Endosome/lysosome-associated apoptosis and autophagy regulator 1 (B4DMI7) in Homo sapiens

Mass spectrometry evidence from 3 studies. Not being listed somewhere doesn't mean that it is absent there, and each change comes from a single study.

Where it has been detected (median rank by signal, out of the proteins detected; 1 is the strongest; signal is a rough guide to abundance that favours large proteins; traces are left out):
• pancreas [rank 540 of 2600 (2 studies, 530 to 550)]
• breast [rank 4700 of 7300 (1 study)]

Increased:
• surgically resected breast tissue from patients with triple-negative breast cancer | triple-negative breast tumor vs matched adjacent non-tumor tissue | 1.8-fold (n=9)

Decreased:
• formalin-fixed paraffin-embedded pancreas tissue from people | acinar cell carcinoma vs normal | 3.8-fold (n=9)
• formalin-fixed paraffin-embedded pancreas tissue from people | pancreatoblastoma vs normal | 13-fold (n=9)
• formalin-fixed paraffin-embedded pancreas tissue from people | pancreatic ductal adenocarcinoma vs normal | 8.9-fold (n=9)